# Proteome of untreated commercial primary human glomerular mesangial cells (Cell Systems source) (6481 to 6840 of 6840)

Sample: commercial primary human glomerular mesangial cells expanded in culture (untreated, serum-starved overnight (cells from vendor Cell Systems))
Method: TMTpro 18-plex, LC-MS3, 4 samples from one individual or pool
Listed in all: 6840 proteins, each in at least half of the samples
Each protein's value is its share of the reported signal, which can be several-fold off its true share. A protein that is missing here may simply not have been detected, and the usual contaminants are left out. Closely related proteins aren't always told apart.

Rank	Gene	Protein	Amount (ppm)
6481	LYRM4	LYR motif-containing protein 4	4.6
6482	FBXO42	F-box only protein 42	4.6
6483	SAMD1	Sterile alpha motif domain-containing protein 1	4.6
6484	CD274	Programmed cell death 1 ligand 1	4.6
6485	GPR180	Integral membrane protein GPR180	4.6
6486	RAB11FIP2	Rab11 family-interacting protein 2	4.6
6487	MIGA1	Mitoguardin 1	4.5
6488	TEAD2	Transcriptional enhancer factor TEF-4	4.5
6489	CHST3	Carbohydrate sulfotransferase 3	4.5
6490	BNIP3	BCL2/adenovirus E1B 19 kDa protein-interacting protein 3	4.5
6491	BTBD2	BTB/POZ domain-containing protein 2	4.5
6492	USP36	Ubiquitin carboxyl-terminal hydrolase 36	4.5
6493	TRERF1	Transcriptional-regulating factor 1	4.5
6494	DUSP1	Dual specificity protein phosphatase 1	4.5
6495	STOML1	Stomatin-like protein 1	4.5
6496	N4BP2L2	NEDD4-binding protein 2-like 2	4.5
6497	CBX8	Chromobox protein homolog 8	4.5
6498	ARSD	Arylsulfatase D	4.5
6499	KLHL26	Kelch-like protein 26	4.5
6500	JADE2	E3 ubiquitin-protein ligase Jade-2	4.4
6501	FASTKD3	FAST kinase domain-containing protein 3, mitochondrial	4.4
6502	CADM4	Cell adhesion molecule 4	4.4
6503	CEP15	Centrosomal protein 15	4.4
6504	ATP2B2	Plasma membrane calcium-transporting ATPase 2	4.4
6505	NMRK1	Nicotinamide riboside kinase 1	4.4
6506	TICAM1	TIR domain-containing adapter molecule 1	4.4
6507	NUSAP1	Nucleolar and spindle-associated protein 1	4.4
6508	AHCYL2	Adenosylhomocysteinase 3	4.4
6509	MDC1	Mediator of DNA damage checkpoint protein 1	4.4
6510	CDYL	Chromodomain Y-like protein	4.4
6511	KLF4	Krueppel-like factor 4	4.3
6512	PCBP4	Poly(rC)-binding protein 4	4.3
6513	PANK1	Pantothenate kinase 1	4.3
6514	SEMA4C	Semaphorin-4C	4.3
6515	BTN3A2	Butyrophilin subfamily 3 member A2	4.3
6516	CORO2A	Coronin-2A	4.3
6517	MEIS1	Homeobox protein Meis1	4.3
6518	KIF20B	Kinesin-like protein KIF20B	4.2
6519	ERN1	Serine/threonine-protein kinase/endoribonuclease IRE1	4.2
6520	TCF4	Transcription factor 4	4.2
6521	SEZ6L2	Seizure 6-like protein 2	4.2
6522	FEM1C	Protein fem-1 homolog C	4.1
6523	ZNF3	Zinc finger protein 3	4.1
6524	TLE1	Transducin-like enhancer protein 1	4.1
6525	TNRC6C	Trinucleotide repeat-containing gene 6C protein	4.1
6526	SFXN2	Sideroflexin-2	4.1
6527	AIRIM	AFG2-interacting ribosome maturation factor	4.1
6528	MLPH	Melanophilin	4.1
6529	MEST	Mesoderm-specific transcript homolog protein	4.1
6530	ARMC5	Armadillo repeat-containing protein 5	4.1
6531	ISLR	Immunoglobulin superfamily containing leucine-rich repeat protein	4.1
6532	MED22	Mediator of RNA polymerase II transcription subunit 22	4.1
6533	TNRC18	Trinucleotide repeat-containing gene 18 protein	4.1
6534	SLC4A8	Electroneutral sodium bicarbonate exchanger 1	4.1
6535	TNK2	Activated CDC42 kinase 1	4
6536	ATP13A3	Polyamine-transporting ATPase 13A3	4
6537	C19orf12	Protein C19orf12	4
6538	SCD	Stearoyl-CoA desaturase	4
6539	SPEG	Striated muscle preferentially expressed protein kinase	4
6540	BARD1	BRCA1-associated RING domain protein 1	4
6541	TRPC4AP	Short transient receptor potential channel 4-associated protein	4
6542	TCAF2	TRPM8 channel-associated factor 2	4
6543	ZMIZ2	Zinc finger MIZ domain-containing protein 2	4
6544	POLR3D	DNA-directed RNA polymerase III subunit RPC4	4
6545	TFB1M	Dimethyladenosine transferase 1, mitochondrial	4
6546	MAST3	Microtubule-associated serine/threonine-protein kinase 3	3.9
6547	FBXL4	F-box/LRR-repeat protein 4	3.9
6548	KDM8	Bifunctional peptidase and arginyl-hydroxylase JMJD5	3.9
6549	FBXL15	F-box/LRR-repeat protein 15	3.9
6550	CCDC117	Coiled-coil domain-containing protein 117	3.9
6551	PIMREG	Protein PIMREG	3.9
6552	FBXL17	F-box/LRR-repeat protein 17	3.9
6553	BOK	Bcl-2-related ovarian killer protein	3.9
6554	SPINDOC	Spindlin interactor and repressor of chromatin-binding protein	3.9
6555	USP12	Ubiquitin carboxyl-terminal hydrolase 12	3.8
6556	AP1S2	AP-1 complex subunit sigma-2	3.8
6557	SLC25A16	Solute carrier family 25 member 16	3.8
6558	GNL2	Nucleolar GTP-binding protein 2	3.8
6559	RPL36AL	Ribosomal protein eL42-like	3.8
6560	LATS2	Serine/threonine-protein kinase LATS2	3.8
6561	INCENP	Inner centromere protein	3.8
6562	DHX33	ATP-dependent RNA helicase DHX33	3.8
6563	RNF113A	E3 ubiquitin-protein ligase RNF113A	3.8
6564	BMPER	BMP-binding endothelial regulator protein	3.8
6565	SSX2IP	Afadin- and alpha-actinin-binding protein	3.8
6566	F8A1	40-kDa huntingtin-associated protein	3.7
6567	MAPKBP1	Mitogen-activated protein kinase-binding protein 1	3.7
6568	CLCN5	H(+)/Cl(-) exchange transporter 5	3.7
6569	BRD8	Bromodomain-containing protein 8	3.7
6570	SREBF1	Sterol regulatory element-binding protein 1	3.7
6571	SEPHS2	Selenide, water dikinase 2	3.7
6572	MACIR	Macrophage immunometabolism regulator	3.7
6573	TTK	Dual specificity protein kinase TTK	3.7
6574	ALPL	Alkaline phosphatase, tissue-nonspecific isozyme	3.6
6575	YIF1B	Protein YIF1B	3.6
6576	NOM1	Nucleolar MIF4G domain-containing protein 1	3.6
6577	PCDH7	Protocadherin-7	3.6
6578	INSR	Insulin receptor	3.6
6579	NIPAL3	NIPA-like protein 3	3.6
6580	SYNGR2	Synaptogyrin-2	3.6
6581	DUS1L	tRNA-dihydrouridine(16/17) synthase [NAD(P)(+)]-like	3.6
6582	D2HGDH	D-2-hydroxyglutarate dehydrogenase, mitochondrial	3.6
6583	TRPC1	Short transient receptor potential channel 1	3.6
6584	LTV1	Protein LTV1 homolog	3.6
6585	TASP1	Threonine aspartase 1	3.6
6586	TTN	Titin	3.5
6587	TAPBPL	Tapasin-related protein	3.5
6588	CUL9	Cullin-9	3.5
6589	CCDC169	Coiled-coil domain-containing protein 169	3.5
6590	MZT2B	Mitotic-spindle organizing protein 2B	3.5
6591	RPE	Ribulose-phosphate 3-epimerase	3.5
6592	PCBP3	Poly(rC)-binding protein 3	3.4
6593	ABI3BP	Target of Nesh-SH3	3.4
6594	TUT1	Speckle targeted PIP5K1A-regulated poly(A) polymerase	3.4
6595	SCAMP3	Secretory carrier-associated membrane protein 3	3.4
6596	FOSL1	Fos-related antigen 1	3.4
6597	TEPSIN	AP-4 complex accessory subunit Tepsin	3.4
6598	ENGASE	Cytosolic endo-beta-N-acetylglucosaminidase	3.4
6599	SGK3	Serine/threonine-protein kinase Sgk3	3.3
6600	ZNF22	Zinc finger protein 22	3.3
6601	TEX30	Testis-expressed protein 30	3.3
6602	MEX3C	RNA-binding E3 ubiquitin-protein ligase MEX3C	3.3
6603	ASB3	Ankyrin repeat and SOCS box protein 3	3.3
6604	PCGF6	Polycomb group RING finger protein 6	3.3
6605	POLK	DNA polymerase kappa	3.3
6606	CHD2	Chromodomain-helicase-DNA-binding protein 2	3.3
6607	GALC	Galactocerebrosidase	3.3
6608	NCOA2	Nuclear receptor coactivator 2	3.3
6609	TCEA2	Transcription elongation factor A protein 2	3.3
6610	CDS2	Phosphatidate cytidylyltransferase 2	3.2
6611	MASTL	Serine/threonine-protein kinase greatwall	3.2
6612	C2orf68	UPF0561 protein C2orf68	3.2
6613	SLC43A3	Equilibrative nucleobase transporter 1	3.2
6614	ATP10A	Phospholipid-transporting ATPase VA	3.2
6615	CBLL1	E3 ubiquitin-protein ligase Hakai	3.2
6616	TNIK	TRAF2 and NCK-interacting protein kinase	3.2
6617	CDC20	Cell division cycle protein 20 homolog	3.2
6618	CHCHD2P9	Putative coiled-coil-helix-coiled-coil-helix domain-containing protein CHCHD2P9, mitochondrial	3.2
6619	PTPRA	Receptor-type tyrosine-protein phosphatase alpha	3.2
6620	BLOC1S4	Biogenesis of lysosome-related organelles complex 1 subunit 4	3.2
6621	DNLZ	DNL-type zinc finger protein	3.2
6622	PTOV1	Prostate tumor-overexpressed gene 1 protein	3.2
6623	FANCI	Fanconi anemia group I protein	3.2
6624	TRIM13	E3 ubiquitin-protein ligase TRIM13	3.2
6625	TMEM181	Transmembrane protein 181	3.2
6626	FAM210A	Protein FAM210A	3.1
6627	NTAQ1	Protein N-terminal glutamine amidohydrolase	3.1
6628	ASAP3	Arf-GAP with SH3 domain, ANK repeat and PH domain-containing protein 3	3.1
6629	TREX1	Three-prime repair exonuclease 1	3.1
6630	SCUBE1	Signal peptide, CUB and EGF-like domain-containing protein 1	3.1
6631	HECW1	E3 ubiquitin-protein ligase HECW1	3.1
6632	ACAD10	Acyl-CoA dehydrogenase family member 10	3.1
6633	STX6	Syntaxin-6	3.1
6634	ISCA2	Iron-sulfur cluster assembly 2 homolog, mitochondrial	3.1
6635	WASF3	Actin-binding protein WASF3	3.1
6636	ARMCX5	Armadillo repeat-containing X-linked protein 5	3
6637	NOMO1	BOS complex subunit NOMO1	3
6638	DCAF4	DDB1- and CUL4-associated factor 4	3
6639	DENND2A	DENN domain-containing protein 2A	3
6640	CTU2	Cytoplasmic tRNA 2-thiolation protein 2	3
6641	PLEKHG5	Pleckstrin homology domain-containing family G member 5	3
6642	MELK	Maternal embryonic leucine zipper kinase	3
6643	AEN	Apoptosis-enhancing nuclease	3
6644	FBXW5	F-box/WD repeat-containing protein 5	3
6645	MAMDC2	MAM domain-containing protein 2	2.9
6646	CDCA2	Cell division cycle-associated protein 2	2.9
6647	ARHGAP25	Rho GTPase-activating protein 25	2.9
6648	NTHL1	Endonuclease III-like protein 1	2.9
6649	ASF1A	Histone chaperone ASF1A	2.9
6650	ETNK1	Ethanolamine kinase 1	2.9
6651	ULBP1	UL16-binding protein 1	2.9
6652	PRKCE	Protein kinase C epsilon type	2.9
6653	VCAM1	Vascular cell adhesion protein 1	2.9
6654	MAFF	Transcription factor MafF	2.9
6655	FGD3	FYVE, RhoGEF and PH domain-containing protein 3	2.9
6656	TNFAIP1	BTB/POZ domain-containing adapter for CUL3-mediated RhoA degradation protein 2	2.9
6657	RSPRY1	RING finger and SPRY domain-containing protein 1	2.9
6658	PNKD	Probable thioesterase PNKD	2.9
6659	HAPLN1	Hyaluronan and proteoglycan link protein 1	2.9
6660	COX6B1	Cytochrome c oxidase subunit 6B1	2.9
6661	BRWD1	Bromodomain and WD repeat-containing protein 1	2.8
6662	TTC31	Tetratricopeptide repeat protein 31	2.8
6663	CKS2	Cyclin-dependent kinases regulatory subunit 2	2.8
6664	PLEKHF1	Pleckstrin homology domain-containing family F member 1	2.8
6665	MAPK9	Mitogen-activated protein kinase 9	2.8
6666	FAM83H	Protein FAM83H	2.8
6667	NRK	Nik-related protein kinase	2.8
6668	ATF6	Cyclic AMP-dependent transcription factor ATF-6 alpha	2.8
6669	RUSC2	AP-4 complex accessory subunit RUSC2	2.8
6670	NAPB	Beta-soluble NSF attachment protein	2.8
6671	PCDHGA12	Protocadherin gamma-A12	2.7
6672	CARD11	Caspase recruitment domain-containing protein 11	2.7
6673	BRPF1	Peregrin	2.7
6674	CORO6	Coronin-6	2.7
6675	CKS1B	Cyclin-dependent kinases regulatory subunit 1	2.7
6676	GSTA5	Glutathione S-transferase A5	2.7
6677	RPL26L1	Ribosomal protein uL24-like	2.7
6678	TCF12	Transcription factor 12	2.7
6679	CREB3L2	Cyclic AMP-responsive element-binding protein 3-like protein 2	2.7
6680	CYTH2	Cytohesin-2	2.7
6681	WEE1	Wee1-like protein kinase	2.7
6682	CCNY	Cyclin-Y	2.7
6683	ADGRA3	Adhesion G protein-coupled receptor A3	2.7
6684	SAT2	Thialysine N-epsilon-acetyltransferase	2.7
6685	KIF3C	Kinesin-like protein KIF3C	2.7
6686	DPY19L3	Protein C-mannosyl-transferase DPY19L3	2.7
6687	SFN	14-3-3 protein sigma	2.6
6688	MAPK12	Mitogen-activated protein kinase 12	2.6
6689	RMC1	Regulator of MON1-CCZ1 complex	2.6
6690	PLEKHA4	Pleckstrin homology domain-containing family A member 4	2.6
6691	KLHL42	Kelch-like protein 42	2.6
6692	TFEB	Transcription factor EB	2.6
6693	AP1AR	AP-1 complex-associated regulatory protein	2.6
6694	NOL3	Nucleolar protein 3	2.6
6695	APEX2	DNA-(apurinic or apyrimidinic site) endonuclease 2	2.6
6696	ZFHX3	Zinc finger homeobox protein 3	2.6
6697	METTL21A	Protein N-lysine methyltransferase METTL21A	2.5
6698	PRMT6	Protein arginine N-methyltransferase 6	2.5
6699	LIN7C	Protein lin-7 homolog C	2.5
6700	CDCA8	Borealin	2.5
6701	AMMECR1	Nuclear protein AMMECR1	2.5
6702	TNFSF4	Tumor necrosis factor ligand superfamily member 4	2.5
6703	PDSS1	All trans-polyprenyl-diphosphate synthase PDSS1	2.5
6704	MED13	Mediator of RNA polymerase II transcription subunit 13	2.5
6705	PLXDC2	Plexin domain-containing protein 2	2.5
6706	NGEF	Ephexin-1	2.5
6707	TAF2	Transcription initiation factor TFIID subunit 2	2.5
6708	AGO1	Protein argonaute-1	2.5
6709	PRKD3	Serine/threonine-protein kinase D3	2.4
6710	APOL3	Apolipoprotein L3	2.4
6711	PMS1	PMS1 protein homolog 1	2.4
6712	HGF	Hepatocyte growth factor	2.3
6713	SPEN	Msx2-interacting protein	2.3
6714	PPP1R3D	Protein phosphatase 1 regulatory subunit 3D	2.3
6715	SSH2	Protein phosphatase Slingshot homolog 2	2.3
6716	TMCO4	Transmembrane and coiled-coil domain-containing protein 4	2.3
6717	HAS2	Hyaluronan synthase 2	2.3
6718	ASF1B	Histone chaperone ASF1B	2.3
6719	ASXL1	Polycomb group protein ASXL1	2.3
6720	USP30	Ubiquitin carboxyl-terminal hydrolase 30	2.3
6721	RCHY1	RING finger and CHY zinc finger domain-containing protein 1	2.3
6722	SCARB1	Scavenger receptor class B member 1	2.3
6723	WDR76	WD repeat-containing protein 76	2.3
6724	RGS3	Regulator of G-protein signaling 3	2.2
6725	RPS6KA1	Ribosomal protein S6 kinase alpha-1	2.2
6726	PIK3R3	Phosphatidylinositol 3-kinase regulatory subunit gamma	2.2
6727	RABL2A	Rab-like protein 2A	2.2
6728	POMT1	Protein O-mannosyl-transferase 1	2.2
6729	CAMK1D	Calcium/calmodulin-dependent protein kinase type 1D	2.1
6730	USP22	Ubiquitin carboxyl-terminal hydrolase 22	2.1
6731	PTP4A1	Protein tyrosine phosphatase type IVA 1	2.1
6732	ATAD2B	ATPase family AAA domain-containing protein 2B	2.1
6733	SV2A	Synaptic vesicle glycoprotein 2A	2.1
6734	FBXO4	F-box only protein 4	2.1
6735	PLCL1	Inactive phospholipase C-like protein 1	2.1
6736	PACS2	Phosphofurin acidic cluster sorting protein 2	2.1
6737	WASHC2C	WASH complex subunit 2C	2.1
6738	PCDHGB5	Protocadherin gamma-B5	2
6739	TIAM2	Rho guanine nucleotide exchange factor TIAM2	2
6740	CHURC1	Protein Churchill	2
6741	BRCA2	Breast cancer type 2 susceptibility protein	2
6742	PHLDA2	Pleckstrin homology-like domain family A member 2	2
6743	MT1X	Metallothionein-1X	2
6744	SNAPC3	snRNA-activating protein complex subunit 3	1.9
6745	TRO	Trophinin	1.9
6746	PTGR2	Prostaglandin reductase 2	1.9
6747	MYH3	Myosin-3	1.9
6748	ORMDL2	ORM1-like protein 2	1.9
6749	SHROOM1	Protein Shroom1	1.9
6750	PREX1	Phosphatidylinositol 3,4,5-trisphosphate-dependent Rac exchanger 1 protein	1.9
6751	SCIN	Scinderin	1.9
6752	JMJD8	JmjC domain-containing protein 8	1.9
6753	RHOQ	Rho-related GTP-binding protein RhoQ	1.8
6754	SLFN12	Ribonuclease SLFN12	1.8
6755	MRGBP	MRG/MORF4L-binding protein	1.8
6756	UPRT	Uracil phosphoribosyltransferase homolog	1.8
6757	POC1A	POC1 centriolar protein homolog A	1.8
6758	GRK6	G protein-coupled receptor kinase 6	1.8
6759	TRIM34	E3 ubiquitin-protein ligase TRIM34	1.7
6760	FGFR1OP2	FGFR1 oncogene partner 2	1.7
6761	POLE	DNA polymerase epsilon catalytic subunit A	1.7
6762	KIRREL3	Kin of IRRE-like protein 3	1.7
6763	PANK3	Pantothenate kinase 3	1.7
6764	STAT5B	Signal transducer and activator of transcription 5B	1.7
6765	PCDHGA10	Protocadherin gamma-A10	1.6
6766	TAF5L	TAF5-like RNA polymerase II p300/CBP-associated factor-associated factor 65 kDa subunit 5L	1.6
6767	PPARD	Peroxisome proliferator-activated receptor delta	1.6
6768	MEX3D	RNA-binding protein MEX3D	1.6
6769	C11orf96	Uncharacterized protein C11orf96	1.6
6770	MBP	Myelin basic protein	1.6
6771	CCNYL1	Cyclin-Y-like protein 1	1.6
6772	RUNDC1	RUN domain-containing protein 1	1.6
6773	NR2F1	COUP transcription factor 1	1.6
6774	ZNF845	Zinc finger protein 845	1.6
6775	SHB	SH2 domain-containing adapter protein B	1.6
6776	TNFRSF10C	Tumor necrosis factor receptor superfamily member 10C	1.6
6777	MRPL52	Large ribosomal subunit protein mL52	1.5
6778	DENND5B	DENN domain-containing protein 5B	1.5
6779	DEF8	Differentially expressed in FDCP 8 homolog	1.5
6780	LDHAL6A	L-lactate dehydrogenase A-like 6A	1.5
6781	MAP3K11	Mitogen-activated protein kinase kinase kinase 11	1.4
6782	MT1E	Metallothionein-1E	1.4
6783	TRIM62	E3 ubiquitin-protein ligase TRIM62	1.3
6784	GTSE1	G2 and S phase-expressed protein 1	1.3
6785	HDAC9	Histone deacetylase 9	1.3
6786	MITF	Microphthalmia-associated transcription factor	1.3
6787	LRP5	Low-density lipoprotein receptor-related protein 5	1.3
6788	KLHL12	Kelch-like protein 12	1.2
6789	ICOSLG	ICOS ligand	1.2
6790	PRKY	Putative serine/threonine-protein kinase PRKY	1.1
6791	TMT1B	Thiol S-methyltransferase TMT1B	1.1
6792	RNF2	E3 ubiquitin-protein ligase RING2	1.1
6793	ITPR1	Inositol 1,4,5-trisphosphate-gated calcium channel ITPR1	1.1
6794	CHD8	Chromodomain-helicase-DNA-binding protein 8	1.1
6795	RAD51	DNA repair protein RAD51 homolog 1	1.1
6796	TRAPPC5	Trafficking protein particle complex subunit 5	1.1
6797	KIF22	Kinesin-like protein KIF22	1.1
6798	SIVA1	Apoptosis regulatory protein Siva	1.1
6799	SHOC2	Leucine-rich repeat protein SHOC-2	1.1
6800	PKP2	Plakophilin-2	1
6801	CFAP418	Cilia- and flagella-associated protein 418	1
6802	PPP1R11	E3 ubiquitin-protein ligase PPP1R11	1
6803	NAV2	Neuron navigator 2	1
6804	MGRN1	E3 ubiquitin-protein ligase MGRN1	0.96
6805	GDPGP1	GDP-D-glucose phosphorylase 1	0.93
6806	HIVEP2	Transcription factor HIVEP2	0.93
6807	ST3GAL1	CMP-N-acetylneuraminate-beta-galactosamide-alpha-2,3-sialyltransferase 1	0.93
6808	CHSY3	Chondroitin sulfate synthase 3	0.92
6809	SIMC1	SUMO-interacting motif-containing protein 1	0.88
6810	PCDHGB3	Protocadherin gamma-B3	0.88
6811	FCF1	rRNA-processing protein FCF1 homolog	0.86
6812	HMCES	Abasic site processing protein HMCES	0.86
6813	UBTD1	Ubiquitin domain-containing protein 1	0.84
6814	CUEDC1	CUE domain-containing protein 1	0.83
6815	ZNF808	Zinc finger protein 808	0.82
6816	WDR62	WD repeat-containing protein 62	0.81
6817	KLHL20	Kelch-like protein 20	0.81
6818	ARHGEF35	Rho guanine nucleotide exchange factor 35	0.8
6819	PDLIM3	PDZ and LIM domain protein 3	0.77
6820	TLCD3A	TLC domain-containing protein 3A	0.76
6821	ASXL2	Putative Polycomb group protein ASXL2	0.75
6822	MORF4L2	Mortality factor 4-like protein 2	0.74
6823	PPM1H	Protein phosphatase 1H	0.73
6824	FYN	Tyrosine-protein kinase Fyn	0.7
6825	TUBB1	Tubulin beta-1 chain	0.66
6826	MEX3B	RNA-binding protein MEX3B	0.63
6827	ABHD17B	Alpha/beta hydrolase domain-containing protein 17B	0.63
6828	MARCHF7	E3 ubiquitin-protein ligase MARCHF7	0.63
6829	TENT4A	Terminal nucleotidyltransferase 4A	0.62
6830	FZD8	Frizzled-8	0.61
6831	AP1S3	AP-1 complex subunit sigma-3	0.58
6832	SH3BGRL2	SH3 domain-binding glutamic acid-rich-like protein 2	0.56
6833	AKR1B10	Aldo-keto reductase family 1 member B10	0.56
6834	SLC38A5	Sodium-coupled neutral amino acid transporter 5	0.52
6835	FANCA	Fanconi anemia group A protein	0.5
6836	WRAP53	Telomerase Cajal body protein 1	0.47
6837	CENPM	Centromere protein M	0.44
6838	DCC	Netrin receptor DCC	0.43
6839	JUN	Transcription factor Jun	0.4
6840	THBD	Thrombomodulin	0.2